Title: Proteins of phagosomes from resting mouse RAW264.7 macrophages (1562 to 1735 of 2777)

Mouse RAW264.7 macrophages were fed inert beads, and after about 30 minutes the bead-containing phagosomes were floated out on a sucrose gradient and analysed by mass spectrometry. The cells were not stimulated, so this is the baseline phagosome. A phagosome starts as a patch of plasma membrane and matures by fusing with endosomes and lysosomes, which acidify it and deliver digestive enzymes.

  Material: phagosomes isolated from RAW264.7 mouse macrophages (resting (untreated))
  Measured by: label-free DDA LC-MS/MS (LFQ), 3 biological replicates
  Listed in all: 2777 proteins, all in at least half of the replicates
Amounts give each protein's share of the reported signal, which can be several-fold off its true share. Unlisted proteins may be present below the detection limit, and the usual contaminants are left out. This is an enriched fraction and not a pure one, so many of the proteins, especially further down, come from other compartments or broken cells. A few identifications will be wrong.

1562. Trim65, E3 ubiquitin-protein ligase TRIM65  43 ppm, annotated in: cytoplasm
1563. Cln3, Battenin  43 ppm, annotated in: lysosome and late endosome
1564. Commd6, COMM domain-containing protein 6  43 ppm, annotated in: nucleus and cytoplasm
1565. Zfp36, mRNA decay activator protein ZFP36  43 ppm, annotated in: nucleus and cytoplasm
1566. Dctn5, Dynactin subunit 5  43 ppm, annotated in: cytoplasm and cytoskeleton
1567. Alkbh5, RNA demethylase ALKBH5  43 ppm, annotated in: nucleus
1568. Mtch2, Mitochondrial carrier homolog 2  43 ppm, annotated in: mitochondrion
1569. B4galnt1, Beta-1,4 N-acetylgalactosaminyltransferase 1  43 ppm, annotated in: Golgi
1570. Top1, DNA topoisomerase 1  43 ppm, annotated in: nucleus and nucleolus
1571. Lap3, Cytosol aminopeptidase  43 ppm, annotated in: cytoplasm
1572. Map3k7, Mitogen-activated protein kinase kinase kinase 7  43 ppm, annotated in: cytoplasm and cell membrane
1573. Bola1, BolA-like protein 1  43 ppm, annotated in: mitochondrion
1574. Lgals3bp, Galectin-3-binding protein  43 ppm, annotated in: secreted and extracellular space
1575. Nop58, Nucleolar protein 58  43 ppm, annotated in: nucleus and nucleolus
1576. P2rx4, P2X purinoceptor 4  43 ppm, annotated in: cell membrane and lysosome
1577. Cmtm6, CKLF-like MARVEL transmembrane domain-containing protein 6  43 ppm, annotated in: cell membrane and early endosome membrane
1578. Nploc4, Nuclear protein localization protein 4 homolog  42 ppm, annotated in: cytoplasm and cytosol
1579. Kcnn4, Intermediate conductance calcium-activated potassium channel protein 4  42 ppm, annotated in: cell membrane and cell projection
1580. Rnps1, RNA-binding protein with serine-rich domain 1  42 ppm, annotated in: nucleus and cytoplasm
1581. Cyp20a1, Cytochrome P450 20A1  42 ppm, annotated in: membrane
1582. Sh3bgrl3, SH3 domain-binding glutamic acid-rich-like protein 3  42 ppm, annotated in: cytoplasm and cytosol
1583. Ect2, Protein ECT2  42 ppm, annotated in: nucleus and cytoplasm
1584. Hspa4, Heat shock 70 kDa protein 4  42 ppm, annotated in: cytoplasm
1585. Dok2, Docking protein 2  42 ppm
1586. Gclm, Glutamate--cysteine ligase regulatory subunit  42 ppm
1587. Larp1, La-related protein 1  42 ppm, annotated in: cytoplasm and cytoplasmic granule
1588. Ahsa1, Activator of 90 kDa heat shock protein ATPase homolog 1  42 ppm, annotated in: cytoplasm and cytosol
1589. Utp15, U3 small nucleolar RNA-associated protein 15 homolog  42 ppm, annotated in: nucleus and nucleolus
1590. Cbfb, Core-binding factor subunit beta  42 ppm, annotated in: nucleus
1591. Ndufv1, NADH dehydrogenase [ubiquinone] flavoprotein 1, mitochondrial  42 ppm, annotated in: mitochondrion
1592. Acsl3, Fatty acid CoA ligase Acsl3  42 ppm, annotated in: mitochondrion and peroxisome
1593. Sec13, Protein SEC13 homolog  42 ppm, annotated in: cytoplasmic vesicle and copii-coated vesicle membrane
1594. Rfc2, Replication factor C subunit 2  42 ppm, annotated in: nucleus
1595. Uchl3/Uchl4, Ubiquitin carboxyl-terminal hydrolase isozyme L3  41 ppm, annotated in: cytoplasm
1596. Ndufa13, NADH dehydrogenase [ubiquinone] 1 alpha subcomplex subunit 13  41 ppm, annotated in: mitochondrion and nucleus
1597. Hmgb1, High mobility group protein B1  41 ppm, annotated in: nucleus and cytoplasm
1598. Tubb2a/Tubb2b, Tubulin beta-2A chain  41 ppm, annotated in: cytoplasm and cytoskeleton
1599. Trim25, E3 ubiquitin/ISG15 ligase TRIM25  41 ppm, annotated in: cytoplasm and stress granule
1600. Mrps10, Small ribosomal subunit protein uS10m  41 ppm, annotated in: mitochondrion
1601. Ptpn18, Tyrosine-protein phosphatase non-receptor type 18  41 ppm, annotated in: nucleus and cytoplasm
1602. Otud7b, OTU domain-containing protein 7B  41 ppm, annotated in: cytoplasm and nucleus
1603. Cdc42bpb, Serine/threonine-protein kinase MRCK beta  41 ppm, annotated in: cytoplasm and cell membrane
1604. Ergic1, Endoplasmic reticulum-Golgi intermediate compartment protein 1  41 ppm, annotated in: endoplasmic reticulum and Golgi
1605. Fis1, Mitochondrial fission 1 protein  41 ppm, annotated in: mitochondrion and peroxisome
1606. Plscr3, Phospholipid scramblase 3  41 ppm, annotated in: mitochondrion and nucleus
1607. Aaas, Aladin  41 ppm, annotated in: nucleus and nuclear pore complex
1608. Pgrmc2, Membrane-associated progesterone receptor component 2  41 ppm, annotated in: membrane and nucleus
1609. Rplp1, Large ribosomal subunit protein P1  41 ppm
1610. RtcA, RNA 3'-terminal phosphate cyclase  41 ppm, annotated in: nucleus and nucleoplasm
1611. Ptpn11, Tyrosine-protein phosphatase non-receptor type 11  40 ppm, annotated in: cytoplasm
1612. FAM120A, Constitutive coactivator of PPAR-gamma-like protein 1  40 ppm, annotated in: cytoplasm and cell membrane
1613. Fam162a, Protein FAM162A  40 ppm, annotated in: mitochondrion
1614. Nup155, Nuclear pore complex protein Nup155  40 ppm, annotated in: nucleus and nuclear pore complex
1615. Afdn, Afadin  40 ppm, annotated in: cell junction and adherens junction
1616. Cep97, Centrosomal protein of 97 kDa  40 ppm, annotated in: cytoplasm and cytoskeleton
1617. Jpt2, Jupiter microtubule associated homolog 2  40 ppm, annotated in: cytoplasm and nucleus
1618. Dnm1l, Dynamin-1-like protein  40 ppm, annotated in: cytoplasm and cytosol
1619. Zc3h15, Zinc finger CCCH domain-containing protein 15  40 ppm, annotated in: cytoplasm and nucleus
1620. Akr1b1, Aldo-keto reductase family 1 member B1  40 ppm, annotated in: cytoplasm
1621. Rragc, Ras-related GTP-binding protein C  40 ppm, annotated in: cytoplasm and nucleus
1622. Hsd17b4, Peroxisomal multifunctional enzyme type 2  40 ppm, annotated in: peroxisome
1623. Elovl5, Very long chain fatty acid elongase 5  40 ppm, annotated in: endoplasmic reticulum and cell projection
1624. Slc2a8, Solute carrier family 2, facilitated glucose transporter member 8  40 ppm, annotated in: cell membrane and cytoplasmic vesicle membrane
1625. Rbm27, RNA-binding protein 27  40 ppm, annotated in: cytoplasm and nucleus
1626. Casp1, Caspase-1  40 ppm, annotated in: cytoplasm and cell membrane
1627. Mcoln1, Mucolipin-1  39 ppm, annotated in: late endosome membrane and lysosome
1628. Fxyd2, Sodium/potassium-transporting ATPase subunit gamma  39 ppm, annotated in: membrane
1629. Spc25, Kinetochore protein Spc25  39 ppm, annotated in: nucleus and chromosome
1630. Tmed2, Transmembrane emp24 domain-containing protein 2  39 ppm, annotated in: cytoplasmic vesicle membrane and cytoplasmic vesicle
1631. Rbm17, Splicing factor 45  39 ppm, annotated in: nucleus
1632. Lrrc40, Leucine-rich repeat-containing protein 40  39 ppm
1633. Pabir1, P2R1A-PPP2R2A-interacting phosphatase regulator 1  39 ppm, annotated in: nucleus and cytoplasm
1634. Pgam5, Serine/threonine-protein phosphatase PGAM5, mitochondrial  39 ppm, annotated in: mitochondrion
1635. Mthfd2, Bifunctional methylenetetrahydrofolate dehydrogenase/cyclohydrolase, mitochondrial  39 ppm, annotated in: mitochondrion
1636. Nuf2, Kinetochore protein Nuf2  39 ppm, annotated in: nucleus and chromosome
1637. Tomm70, Mitochondrial import receptor subunit TOM70  39 ppm, annotated in: mitochondrion
1638. Fgr, Tyrosine-protein kinase Fgr  39 ppm, annotated in: cell membrane and cell projection
1639. Man2b1, Lysosomal alpha-mannosidase  39 ppm, annotated in: lysosome
1640. Kcmf1, E3 ubiquitin-protein ligase KCMF1  39 ppm, annotated in: cytoplasm and late endosome
1641. Ube2v1/Ube2v2, Ubiquitin-conjugating enzyme E2 variant 1  39 ppm, annotated in: nucleus
1642. Wdr82, WD repeat-containing protein 82  39 ppm, annotated in: nucleus and chromosome
1643. Cd300a, CMRF35-like molecule 8  39 ppm, annotated in: cell membrane
1644. Sod2, Superoxide dismutase [Mn], mitochondrial  39 ppm, annotated in: mitochondrion
1645. Slc5a3, Sodium/myo-inositol cotransporter  39 ppm, annotated in: apical cell membrane and basolateral cell membrane
1646. Adss2, Adenylosuccinate synthetase isozyme 2  38 ppm, annotated in: cytoplasm and mitochondrion
1647. Tm7sf3, Transmembrane 7 superfamily member 3  38 ppm, annotated in: cell membrane
1648. Tmed9, Transmembrane emp24 domain-containing protein 9  38 ppm, annotated in: endoplasmic reticulum and Golgi
1649. Dnajc11, DnaJ homolog subfamily C member 11  38 ppm, annotated in: mitochondrion
1650. Cand1, Cullin-associated NEDD8-dissociated protein 1  38 ppm, annotated in: cytoplasm and nucleus
1651. Rab3d, Ras-related protein Rab-3D  38 ppm, annotated in: cell membrane
1652. Magoh/Magohb, Protein mago nashi homolog  38 ppm, annotated in: nucleus and cytoplasm
1653. Eif2ak2, Interferon-induced, double-stranded RNA-activated protein kinase  38 ppm, annotated in: cytoplasm and nucleus
1654. Il2rg, Cytokine receptor common subunit gamma  38 ppm, annotated in: cell membrane and cell surface
1655. Cd2ap, CD2-associated protein  38 ppm, annotated in: cytoplasm and cytoskeleton
1656. Ttk, Dual specificity protein kinase TTK  38 ppm
1657. Psip1, PC4 and SFRS1-interacting protein  38 ppm, annotated in: nucleus
1658. Parp9, Protein mono-ADP-ribosyltransferase PARP9  38 ppm, annotated in: cytoplasm and cytosol
1659. Drg2, Developmentally-regulated GTP-binding protein 2  38 ppm, found in 2 of 3, annotated in: nucleus and cytoplasm
1660. Sdhb, Succinate dehydrogenase [ubiquinone] iron-sulfur subunit, mitochondrial  38 ppm, found in 2 of 3, annotated in: mitochondrion
1661. Abcf1, ATP-binding cassette sub-family F member 1  38 ppm, annotated in: cytoplasm and nucleus
1662. Cdk9, Cyclin-dependent kinase 9  38 ppm, annotated in: nucleus and cytoplasm
1663. Ufm1, Ubiquitin-fold modifier 1  38 ppm, found in 2 of 3, annotated in: nucleus and cytoplasm
1664. Hpcal1, Hippocalcin-like protein 1  38 ppm, annotated in: membrane
1665. Ppp1cc, Serine/threonine-protein phosphatase PP1-gamma catalytic subunit  38 ppm, annotated in: cytoplasm and nucleus
1666. Ssu72, RNA polymerase II subunit A C-terminal domain phosphatase SSU72  37 ppm, annotated in: nucleus and cytoplasm
1667. Erlin2, Erlin-2  37 ppm, annotated in: endoplasmic reticulum
1668. Dok3, Docking protein 3  37 ppm, annotated in: cytoplasm and cell membrane
1669. Nle1, Notchless protein homolog 1  37 ppm, annotated in: nucleus and nucleolus
1670. Aars1, Alanine--tRNA ligase, cytoplasmic  37 ppm, annotated in: cytoplasm and nucleus
1671. Gipc1, PDZ domain-containing protein GIPC1  37 ppm, annotated in: cytoplasm and membrane
1672. Naga, Alpha-N-acetylgalactosaminidase  37 ppm, annotated in: lysosome
1673. Mogs, Mannosyl-oligosaccharide glucosidase  37 ppm, annotated in: endoplasmic reticulum
1674. Ddrgk1, DDRGK domain-containing protein 1  37 ppm, annotated in: endoplasmic reticulum
1675. Rp2, Protein XRP2  37 ppm, annotated in: cell membrane and cell projection
1676. Ndufb10, NADH dehydrogenase [ubiquinone] 1 beta subcomplex subunit 10  37 ppm, annotated in: mitochondrion
1677. Sun2, SUN domain-containing protein 2  37 ppm, annotated in: nucleus and endosome membrane
1678. Golim4, Golgi integral membrane protein 4  37 ppm, annotated in: Golgi and endosome membrane
1679. Hdac3, Histone deacetylase 3  37 ppm, annotated in: nucleus and chromosome
1680. Hacd3, Very-long-chain (3R)-3-hydroxyacyl-CoA dehydratase 3  37 ppm, annotated in: endoplasmic reticulum
1681. Yars1, Tyrosine--tRNA ligase, cytoplasmic  37 ppm, annotated in: cytoplasm and nucleus
1682. Gmfb, Glia maturation factor beta  37 ppm
1683. Pgrmc1, Membrane-associated progesterone receptor component 1  37 ppm, annotated in: microsome membrane and endoplasmic reticulum
1684. Washc4, WASH complex subunit 4  37 ppm, annotated in: early endosome
1685. Pid1, PTB-containing, cubilin and LRP1-interacting protein  37 ppm, annotated in: cytoplasm
1686. Fads2, Acyl-CoA 6-desaturase  37 ppm, annotated in: endoplasmic reticulum
1687. Pol, Retrovirus-related Pol polyprotein  37 ppm
1688. Hmox1, Heme oxygenase 1  37 ppm, annotated in: endoplasmic reticulum
1689. Imp3, U3 small nucleolar ribonucleoprotein protein IMP3  36 ppm, annotated in: nucleus and nucleolus
1690. Lypla2, Acyl-protein thioesterase 2  36 ppm, annotated in: cytoplasm
1691. Rraga/Rragb, Ras-related GTP-binding protein A  36 ppm, annotated in: cytoplasm and nucleus
1692. Cd37, Leukocyte antigen CD37  36 ppm, annotated in: cell membrane
1693. Bclaf1, Bcl-2-associated transcription factor 1  36 ppm, annotated in: cytoplasm and nucleus
1694. Sh3gl1, Endophilin-A2  36 ppm, annotated in: cytoplasm and early endosome membrane
1695. Ubxn1, UBX domain-containing protein 1  36 ppm, annotated in: cytoplasm
1696. Pigk, GPI-anchor transamidase  36 ppm, annotated in: endoplasmic reticulum
1697. Tmed4, Transmembrane emp24 domain-containing protein 4  36 ppm, annotated in: endoplasmic reticulum
1698. Gnpnat1, Glucosamine 6-phosphate N-acetyltransferase  36 ppm, annotated in: Golgi and endosome membrane
1699. Aip, AH receptor-interacting protein  36 ppm, annotated in: cytoplasm
1700. Pmm2, Phosphomannomutase 2  36 ppm, annotated in: cytoplasm
1701. Spg21, Maspardin  36 ppm, annotated in: cytoplasm
1702. Plekha4, Pleckstrin homology domain-containing family A member 4  36 ppm, annotated in: cytoplasm and membrane
1703. Clcn6, H(+)/Cl(-) exchange transporter 6  36 ppm, annotated in: late endosome membrane
1704. Rangap1, Ran GTPase-activating protein 1  36 ppm, annotated in: cytoplasm and nucleus
1705. Rab23, Ras-related protein Rab-23  36 ppm, annotated in: cell membrane and cytoplasm
1706. Csnk2a1, Casein kinase II subunit alpha  36 ppm, annotated in: nucleus
1707. Fabp5, Fatty acid-binding protein 5  36 ppm, annotated in: cytoplasm and nucleus
1708. Vps35l, VPS35 endosomal protein-sorting factor-like  36 ppm, annotated in: membrane and endosome
1709. Acadl, Long-chain specific acyl-CoA dehydrogenase, mitochondrial  36 ppm, annotated in: mitochondrion
1710. Dst, Dystonin  36 ppm, annotated in: cytoplasm and cytoskeleton
1711. Pkn1, Serine/threonine-protein kinase N1  36 ppm, annotated in: cytoplasm and nucleus
1712. Wdfy2, WD repeat and FYVE domain-containing protein 2  36 ppm, annotated in: endosome and early endosome
1713. Mvb12a, Multivesicular body subunit 12A  36 ppm, annotated in: cytoplasm and cytoskeleton
1714. Tor3a, Torsin-3A  36 ppm, annotated in: cytoplasm and endoplasmic reticulum
1715. Prg4, Proteoglycan 4  36 ppm, annotated in: secreted
1716. Pes1, Pescadillo homolog  36 ppm, annotated in: nucleus and nucleolus
1717. Mef2c, Myocyte-specific enhancer factor 2C  35 ppm, annotated in: nucleus and cytoplasm
1718. Stxbp3, Syntaxin-binding protein 3  35 ppm, annotated in: cytoplasm and cytosol
1719. Plgrkt, Plasminogen receptor (KT)  35 ppm, annotated in: cell membrane
1720. Psmb10, Proteasome subunit beta type-10  35 ppm, annotated in: cytoplasm and nucleus
1721. Faf2, FAS-associated factor 2  35 ppm, annotated in: cytoplasm and lipid droplet
1722. Sucla2, Succinate--CoA ligase [ADP-forming] subunit beta, mitochondrial  35 ppm, annotated in: mitochondrion
1723. Grk2, Beta-adrenergic receptor kinase 1  35 ppm, annotated in: cytoplasm and cell membrane
1724. Ndufs2, NADH dehydrogenase [ubiquinone] iron-sulfur protein 2, mitochondrial  35 ppm, annotated in: mitochondrion
1725. Ipo5, Importin-5  35 ppm, annotated in: cytoplasm and nucleus
1726. Ybx3, Y-box-binding protein 3  35 ppm, annotated in: cytoplasm and nucleus
1727. Rsu1, Ras suppressor protein 1  35 ppm
1728. Actr1a, Alpha-centractin  35 ppm, annotated in: cytoplasm and cytoskeleton
1729. Celf2, CUGBP Elav-like family member 2  35 ppm, annotated in: nucleus and cytoplasm
1730. U2surp, U2 snRNP-associated SURP motif-containing protein  35 ppm, annotated in: nucleus
1731. Chmp6, Charged multivesicular body protein 6  35 ppm, annotated in: endomembrane system and endosome membrane
1732. Hnrnpul1, Heterogeneous nuclear ribonucleoprotein U-like protein 1  35 ppm, annotated in: nucleus
1733. Yme1l1, ATP-dependent zinc metalloprotease YME1L1  35 ppm, annotated in: mitochondrion
1734. Chmp5, Charged multivesicular body protein 5  34 ppm, annotated in: cytoplasm and cytosol
1735. Hscb, Iron-sulfur cluster co-chaperone protein HscB  34 ppm, annotated in: cytoplasm and mitochondrion